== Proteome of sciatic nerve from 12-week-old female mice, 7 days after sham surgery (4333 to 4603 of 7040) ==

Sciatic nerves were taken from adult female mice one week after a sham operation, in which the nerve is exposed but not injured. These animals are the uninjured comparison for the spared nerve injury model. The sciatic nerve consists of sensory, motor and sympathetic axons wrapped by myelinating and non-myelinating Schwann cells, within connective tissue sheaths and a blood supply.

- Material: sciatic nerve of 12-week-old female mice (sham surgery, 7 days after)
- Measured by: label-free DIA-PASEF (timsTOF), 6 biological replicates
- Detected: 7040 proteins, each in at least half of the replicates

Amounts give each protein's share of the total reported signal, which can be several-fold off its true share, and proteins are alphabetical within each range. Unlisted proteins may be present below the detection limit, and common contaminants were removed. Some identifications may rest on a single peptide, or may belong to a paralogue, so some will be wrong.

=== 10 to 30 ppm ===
Abcb10 (ATP-binding cassette sub-family B member 10, mitochondrial) [Q9JI39]; Abtb2 (Ankyrin repeat and BTB/POZ domain-containing protein 2) [Q7TQI7]; Acbd6 (Acyl-CoA-binding domain-containing protein 6) [Q9D061]; Acsl3 (Fatty acid CoA ligase Acsl3) [Q9CZW4]; Acss1 (Acetyl-coenzyme A synthetase 2-like, mitochondrial) [Q99NB1]; Adck1 (AarF domain-containing protein kinase 1) [Q9D0L4]; Aga (N(4)-(beta-N-acetylglucosaminyl)-L-asparaginase) [Q64191]; Agpat1 (1-acyl-sn-glycerol-3-phosphate acyltransferase alpha) [O35083]; Ahsa2 (Activator of 90 kDa heat shock protein ATPase homolog 2) [Q8N9S3]; Aldh1l2 (Mitochondrial 10-formyltetrahydrofolate dehydrogenase) [Q8K009]; Alg9 (Alpha-1,2-mannosyltransferase ALG9) [Q8VDI9]; Anapc4 (Anaphase-promoting complex subunit 4) [Q91W96]; Ankh (Mineralization regulator ANKH) [Q9JHZ2]; Ankmy2 (Ankyrin repeat and MYND domain-containing protein 2) [Q3TPE9]; Apbb1ip (Amyloid beta A4 precursor protein-binding family B member 1-interacting protein) [Q8R5A3]; Apobr (Apolipoprotein B receptor) [Q8VBT6]; Apom (Apolipoprotein M) [Q9Z1R3]; Arfip2 (Arfaptin-2) [Q8K221]; Arrdc1 (Arrestin domain-containing protein 1) [Q99KN1]; Atg16l1 (Autophagy-related protein 16-1) [Q8C0J2]; Bche (Cholinesterase) [Q03311]; Bmp1 (Bone morphogenetic protein 1) [P98063]; Brd3 (Bromodomain-containing protein 3) [Q8K2F0]; Btf3 (Transcription factor BTF3) [Q64152]; Btk (Tyrosine-protein kinase BTK) [P35991]; C2cd2 (C2 domain-containing protein 2) [E9Q3C1]; Casp1 (Caspase-1) [P29452]; Casp6 (Caspase-6) [O08738].
Ccz1 (Vacuolar fusion protein CCZ1 homolog) [Q8C1Y8]; Cd38 (ADP-ribosyl cyclase/cyclic ADP-ribose hydrolase 1) [P56528]; Cdh11 (Cadherin-11) [P55288]; Cdk1 (Cyclin-dependent kinase 1) [P11440]; Cdkn2aip (CDKN2A-interacting protein) [Q8BI72]; Cert1 (Ceramide transfer protein) [Q9EQG9]; Ces2c/Ces2e (Acylcarnitine hydrolase) [Q91WG0]; Cherp (Calcium homeostasis endoplasmic reticulum protein) [Q8CGZ0]; Clcc1 (Chloride channel CLIC-like protein 1) [Q99LI2]; Cldnd1 (Claudin domain-containing protein 1) [Q9CQX5]; Clpb (Mitochondrial disaggregase) [Q60649]; Clpx (ATP-dependent clpX-like chaperone, mitochondrial) [Q9JHS4]; Cog2 (Conserved oligomeric Golgi complex subunit 2) [Q921L5]; Commd10 (COMM domain-containing protein 10) [Q8JZY2]; Coq5 (2-methoxy-6-polyprenyl-1,4-benzoquinol methylase, mitochondrial) [Q9CXI0]; Crabp1 (Cellular retinoic acid-binding protein 1) [P62965]; Creb1 (Cyclic AMP-responsive element-binding protein 1) [Q01147]; Creg1 (Protein CREG1) [O88668]; Crtc3 (CREB-regulated transcription coactivator 3) [Q91X84]; D3Ertd751e (UPF0462 protein C4orf33 homolog) [Q8BGN2]; Daam2 (Disheveled-associated activator of morphogenesis 2) [Q80U19]; Daglb (Diacylglycerol lipase-beta) [Q91WC9]; Dcun1d2 (DCN1-like protein 2) [Q8BZJ7]; Ddc (Aromatic-L-amino-acid decarboxylase) [O88533]; Ddhd2 (Triacylglycerol hydrolase DDHD2) [Q80Y98]; Ddr2 (Discoidin domain-containing receptor 2) [Q62371]; Ddx24 (ATP-dependent RNA helicase DDX24) [Q9ESV0]; Dgat1 (Diacylglycerol O-acyltransferase 1) [Q9Z2A7].
Dglucy (D-glutamate cyclase, mitochondrial) [Q8BH86]; Dmac1 (Distal membrane-arm assembly complex protein 1) [Q9CQ00]; Dnajb12 (DnaJ homolog subfamily B member 12) [Q9QYI4]; Dnajc24 (DnaJ homolog subfamily C member 24) [Q91ZF0]; Dnase2 (Deoxyribonuclease-2-alpha) [P56542]; Dok2 (Docking protein 2) [O70469]; Drap1 (Dr1-associated corepressor) [Q9D6N5]; Dvl3 (Segment polarity protein dishevelled homolog DVL-3) [Q61062]; Dym (Dymeclin) [Q8CHY3]; Ebf1/Ebf2/Ebf3/… (Transcription factor COE1) [Q07802]; Ecsit (Evolutionarily conserved signaling intermediate in Toll pathway, mitochondrial) [Q9QZH6]; Eef1akmt1 (EEF1A lysine methyltransferase 1) [Q9CY45]; Eef1akmt2 (EEF1A lysine methyltransferase 2) [Q9D853]; Egln1 (Egl nine homolog 1) [Q91YE3]; Elmod2 (ELMO domain-containing protein 2) [Q8BGF6]; Elp4 (Elongator complex protein 4) [Q9ER73]; Emc10 (ER membrane protein complex subunit 10) [Q3TAS6]; Exosc6 (Exosome complex component MTR3) [Q8BTW3]; F3 (Tissue factor) [P20352]; Fam120c (Constitutive coactivator of PPAR-gamma-like protein 2) [Q8C3F2]; Fbxo42 (F-box only protein 42) [Q6PDJ6]; Fermt1/Fermt2 (Fermitin family homolog 1) [P59113]; Fitm2 (Acyl-coenzyme A diphosphatase FITM2) [P59266]; Flrt2 (Leucine-rich repeat transmembrane protein FLRT2) [Q8BLU0]; Galns (N-acetylgalactosamine-6-sulfatase) [Q571E4]; Gas2l3 (GAS2-like protein 3) [Q3UWW6]; Gas6 (Growth arrest-specific protein 6) [Q61592]; Gde1 (Glycerophosphodiester phosphodiesterase 1) [Q9JL56].
Ggt7 (Glutathione hydrolase 7) [Q99JP7]; Ghdc (GH3 domain-containing protein) [Q99J23]; Glmn (Glomulin) [Q8BZM1]; Gnb5 (Guanine nucleotide-binding protein subunit beta-5) [P62881]; Gosr1 (Golgi SNAP receptor complex member 1) [O88630]; Gpaa1 (GPI-anchor transamidase component GPAA1) [Q9WTK3]; Gpsm1 (G-protein-signaling modulator 1) [Q6IR34]; Gpt2 (Alanine aminotransferase 2) [Q8BGT5]; Gsta3 (Glutathione S-transferase A3) [P30115]; Gtf2f1 (General transcription factor IIF subunit 1) [Q3THK3]; Gtf2f2 (General transcription factor IIF subunit 2) [Q8R0A0]; Gucy1b1 (Guanylate cyclase soluble subunit beta-1) [O54865]; H2-DMb1 (Class II histocompatibility antigen, M beta 1 chain) [P35737]; Hmgn5 (High mobility group nucleosome-binding domain-containing protein 5) [Q9JL35]; Homer3 (Homer protein homolog 3) [Q99JP6]; Hspa13 (Heat shock 70 kDa protein 13) [Q8BM72]; Ifi203 (Interferon-activable protein 203) [O35368]; Ifit2 (Interferon-induced protein with tetratricopeptide repeats 2) [Q64112]; Ighv3-6 (Ig heavy chain V region 3-6) [P18531]; Insr (Insulin receptor) [P15208]; Itm2c (Integral membrane protein 2C) [Q91VK4]; Iws1 (Protein IWS1 homolog) [Q8C1D8]; Kct2 (Keratinocyte-associated transmembrane protein 2) [Q8K201]; Khk (Ketohexokinase) [P97328]; Kif3c (Kinesin-like protein KIF3C) [O35066]; Klhl22 (Kelch-like protein 22) [Q99JN2]; Lancl3 (LanC-like protein 3) [Q8CD19]; Las1l (Ribosomal biogenesis protein LAS1L) [A2BE28].
Leprot (Leptin receptor gene-related protein) [O89013]; Lgalsl (Galectin-related protein) [Q8VED9]; Lgi1 (Leucine-rich glioma-inactivated protein 1) [Q9JIA1]; Lhfpl6 (LHFPL tetraspan subfamily member 6 protein) [Q8BM86]; Lig3 (DNA ligase 3) [P97386]; Lims2 (LIM and senescent cell antigen-like-containing domain protein 2) [Q91XD2]; Ly86 (Lymphocyte antigen 86) [O88188]; Mal2 (Protein MAL2) [Q8BI08]; Map3k5 (Mitogen-activated protein kinase kinase kinase 5) [O35099]; Map4k5 (Mitogen-activated protein kinase kinase kinase kinase 5) [Q8BPM2]; Marchf5 (E3 ubiquitin-protein ligase MARCHF5) [Q3KNM2]; Max (Protein max) [P28574]; Mboat2 (Membrane-bound glycerophospholipid O-acyltransferase 2) [Q8R3I2]; Mfap1a/Mfap1b (Microfibrillar-associated protein 1A) [C0HKD8]; Mical3 ([F-actin]-monooxygenase MICAL3) [Q8CJ19]; Micall2 (MICAL-like protein 2) [Q3TN34]; Mkln1 (Muskelin) [O89050]; Mlkl (Mixed lineage kinase domain-like protein) [Q9D2Y4]; Mlycd (Malonyl-CoA decarboxylase, mitochondrial) [Q99J39]; Mpc2 (Mitochondrial pyruvate carrier 2) [Q9D023]; Mrpl23 (Large ribosomal subunit protein uL23m) [O35972]; Mrpl28 (Large ribosomal subunit protein bL28m) [Q9D1B9]; Mrpl37 (Large ribosomal subunit protein mL37) [Q921S7]; Mrpl38 (Large ribosomal subunit protein mL38) [Q8K2M0]; Mrpl41 (Large ribosomal subunit protein mL41) [Q9CQN7]; Mrpl46 (Large ribosomal subunit protein mL46) [Q9EQI8]; Mrpl58 (Large ribosomal subunit protein mL62) [Q8R035]; Mrps27 (Small ribosomal subunit protein mS27) [Q8BK72].
Mrps9 (Small ribosomal subunit protein uS9m) [Q9D7N3]; Msh6 (DNA mismatch repair protein Msh6) [P54276]; Myo7a (Unconventional myosin-VIIa) [P97479]; Naa20 (N-alpha-acetyltransferase 20) [P61600]; Nat2 (Arylamine N-acetyltransferase 2) [P50295]; Ncam2 (Neural cell adhesion molecule 2) [O35136]; Ndel1 (Nuclear distribution protein nudE-like 1) [Q9ERR1]; Negr1 (Neuronal growth regulator 1) [Q80Z24]; Nr2f1/Nr2f2 (COUP transcription factor 1) [Q60632]; Nsun6 (tRNA (cytosine(72)-C(5))-methyltransferase NSUN6) [Q7TS68]; Ntm (Neurotrimin) [Q99PJ0]; Nudcd3 (NudC domain-containing protein 3) [Q8R1N4]; Nudt14 (Uridine diphosphate glucose pyrophosphatase NUDT14) [Q9D142]; Osbpl11 (Oxysterol-binding protein-related protein 11) [Q8CI95]; Osmr (Oncostatin-M-specific receptor subunit beta) [O70458]; Pag1 (Phosphoprotein associated with glycosphingolipid-enriched microdomains 1) [Q3U1F9]; Pam (Peptidyl-glycine alpha-amidating monooxygenase) [P97467]; Pamr1 (Inactive serine protease PAMR1) [Q8BU25]; Pcid2 (PCI domain-containing protein 2) [Q8BFV2]; Peak1 (Inactive tyrosine-protein kinase PEAK1) [Q69Z38]; Pex11b (Peroxisomal membrane protein 11B) [Q9Z210]; Pex5 (Peroxisomal targeting signal 1 receptor) [O09012]; Pglyrp2 (N-acetylmuramoyl-L-alanine amidase) [Q8VCS0]; Pgm5 (Phosphoglucomutase-like protein 5) [Q8BZF8]; Pgs1 (CDP-diacylglycerol--glycerol-3-phosphate 3-phosphatidyltransferase, mitochondrial) [Q8BHF7]; Pld1 (Phospholipase D1) [Q9Z280]; Plekhf2 (Pleckstrin homology domain-containing family F member 2) [Q91WB4]; Plscr2 (Phospholipid scramblase 2) [Q9DCW2].
Pnpla2 (Patatin-like phospholipase domain-containing protein 2) [Q8BJ56]; Pomgnt2 (Protein O-linked-mannose beta-1,4-N-acetylglucosaminyltransferase 2) [Q8BW41]; Ppan (Suppressor of SWI4 1 homolog) [Q91YU8]; Ppp4r1 (Serine/threonine-protein phosphatase 4 regulatory subunit 1) [Q8K2V1]; Ppp4r3a (Serine/threonine-protein phosphatase 4 regulatory subunit 3A) [Q6P2K6]; Prex1 (Phosphatidylinositol 3,4,5-trisphosphate-dependent Rac exchanger 1 protein) [Q69ZK0]; Prkci (Protein kinase C iota type) [Q62074]; Prpf38a (Pre-mRNA-splicing factor 38A) [Q4FK66]; Prrt2 (Proline-rich transmembrane protein 2) [E9PUL5]; Ptdss2 (Phosphatidylserine synthase 2) [Q9Z1X2]; Ptprs (Receptor-type tyrosine-protein phosphatase S) [B0V2N1]; Qpct (Glutaminyl-peptide cyclotransferase) [Q9CYK2]; Qprt (Nicotinate-nucleotide pyrophosphorylase [carboxylating]) [Q91X91]; Rab43 (Ras-related protein Rab-43) [Q8CG50]; Rab7b (Ras-related protein Rab-7b) [Q8VEA8]; Rabep2 (Rab GTPase-binding effector protein 2) [Q91WG2]; Ralgapb (Ral GTPase-activating protein subunit beta) [Q8BQZ4]; Ranbp9 (Ran-binding protein 9) [P69566]; Rbfox1/Rbfox2 (RNA binding protein fox-1 homolog 1) [Q9JJ43]; Rbm15 (RNA-binding protein 15) [Q0VBL3]; Rbm26 (RNA-binding protein 26) [Q6NZN0]; Rbm28 (RNA-binding protein 28) [Q8CGC6]; Reep2 (Receptor expression-enhancing protein 2) [Q8VCD6]; Relch (RAB11-binding protein RELCH) [Q148V7]; Rfc2 (Replication factor C subunit 2) [Q9WUK4]; Rft1 (Man(5)GlcNAc(2)-PP-dolichol translocation protein RFT1) [Q8C3B8]; Rnase4 (Ribonuclease 4) [Q9JJH1]; Rnf123 (E3 ubiquitin-protein ligase RNF123) [Q5XPI3].
Rnf170 (E3 ubiquitin-protein ligase RNF170) [Q8CBG9]; Rnf214 (RING finger protein 214) [Q8BFU3]; Rrm2b (Ribonucleoside-diphosphate reductase subunit M2 B) [Q6PEE3]; Rusf1 (RUS family member 1) [Q91W34]; Scin (Scinderin) [Q60604]; Sepsecs (O-phosphoseryl-tRNA(Sec) selenium transferase) [Q6P6M7]; Sh3bgrl2 (SH3 domain-binding glutamic acid-rich-like protein 2) [Q8BG73]; Shc1 (SHC-transforming protein 1) [P98083]; Shh (Sonic hedgehog protein) [Q62226]; Shisa4 (Protein shisa-4) [Q8CA71]; Shoc2 (Leucine-rich repeat protein SHOC-2) [O88520]; Sik3 (Serine/threonine-protein kinase SIK3) [Q6P4S6]; Slain2 (SLAIN motif-containing protein 2) [Q8CI08]; Slc25a17 (Peroxisomal membrane protein PMP34) [O70579]; Slc25a25 (Mitochondrial adenyl nucleotide antiporter SLC25A25) [A2ASZ8]; Slc27a3 (Long-chain fatty acid transport protein 3) [O88561]; Slc35f6 (Solute carrier family 35 member F6) [Q8VE96]; Slc4a4 (Electrogenic sodium bicarbonate cotransporter 1) [O88343]; Slc6a6 (Sodium- and chloride-dependent taurine transporter) [O35316]; Smad2/Smad3 (Mothers against decapentaplegic homolog 2) [Q62432]; Smad4 (Mothers against decapentaplegic homolog 4) [P97471]; Smc4 (Structural maintenance of chromosomes protein 4) [Q8CG47]; Snapin (SNARE-associated protein Snapin) [Q9Z266]; Snx15 (Sorting nexin-15) [Q91WE1]; Sort1 (Sortilin) [Q6PHU5]; Spats2l (SPATS2-like protein) [Q91WJ7]; Spg7 (Mitochondrial inner membrane m-AAA protease component paraplegin) [Q3ULF4]; Sphk2 (Sphingosine kinase 2) [Q9JIA7].
Spock2 (Testican-2) [Q9ER58]; Spp1 (Osteopontin) [P10923]; Spryd7 (SPRY domain-containing protein 7) [Q3TFQ1]; Sptlc1 (Serine palmitoyltransferase 1) [O35704]; Stag2 (Cohesin subunit SA-2) [O35638]; Stat5b (Signal transducer and activator of transcription 5B) [P42232]; Stbd1 (Starch-binding domain-containing protein 1) [Q8C7E7]; Stra6 (Receptor for retinol uptake STRA6) [O70491]; Stx18 (Syntaxin-18) [Q8VDS8]; Stx1a (Syntaxin-1A) [O35526]; Stx5 (Syntaxin-5) [Q8K1E0]; Sumf1 (Formylglycine-generating enzyme) [Q8R0F3]; Sumf2 (Inactive C-alpha-formylglycine-generating enzyme 2) [Q8BPG6]; Surf6 (Surfeit locus protein 6) [P70279]; Sympk (Symplekin) [Q80X82]; Tango2 (Transport and Golgi organization 2 homolog) [P54797]; Tatdn1 (Deoxyribonuclease TATDN1) [Q6P8M1]; Tbc1d2b (TBC1 domain family member 2B) [Q3U0J8]; Tbl1xr1 (F-box-like/WD repeat-containing protein TBL1XR1) [Q8BHJ5]; Tgfb1i1 (Transforming growth factor beta-1-induced transcript 1 protein) [Q62219]; Thoc6 (THO complex subunit 6 homolog) [Q5U4D9]; Tmem126a (Transmembrane protein 126A) [Q9D8Y1]; Tmem201 (Transmembrane protein 201) [A2A8U2]; Tmem260 (Protein O-mannosyl-transferase TMEM260) [Q8BMD6]; Tmf1 (TATA element modulatory factor) [B9EKI3]; Tnni2 (Troponin I, fast skeletal muscle) [P13412]; Trim16 (Tripartite motif-containing protein 16) [Q99PP9]; Trip6 (Thyroid receptor-interacting protein 6) [Q9Z1Y4].
Tsc2 (Tuberin) [Q61037]; Tubgcp2 (Gamma-tubulin complex component 2) [Q921G8]; Ubac2 (Ubiquitin-associated domain-containing protein 2) [Q8R1K1]; Ube2e1/Ube2e2/Ube2e3 (Ubiquitin-conjugating enzyme E2 E1) [P52482]; Ubr1 (E3 ubiquitin-protein ligase UBR1) [O70481]; Ubr2 (E3 ubiquitin-protein ligase UBR2) [Q6WKZ8]; Unc119b (Protein unc-119 homolog B) [Q8C4B4]; Unk (RING finger protein unkempt homolog) [Q8BL48]; Uprt (Uracil phosphoribosyltransferase homolog) [B1AVZ0]; Uros (Uroporphyrinogen-III synthase) [P51163]; Usp25 (Ubiquitin carboxyl-terminal hydrolase 25) [P57080]; Usp6nl (USP6 N-terminal-like protein) [Q80XC3]; Was (Actin nucleation-promoting factor WAS) [P70315]; Wdr54 (WD repeat-containing protein 54) [Q9R0D8]; Xpo4 (Exportin-4) [Q9ESJ0]; Yy1 (Transcriptional repressor protein YY1) [Q00899]; Zcchc24 (Zinc finger CCHC domain-containing protein 24) [B2RVL6]; Zfpl1 (Zinc finger protein-like 1) [Q9DB43]; Zranb2 (Zinc finger Ran-binding domain-containing protein 2) [Q9R020].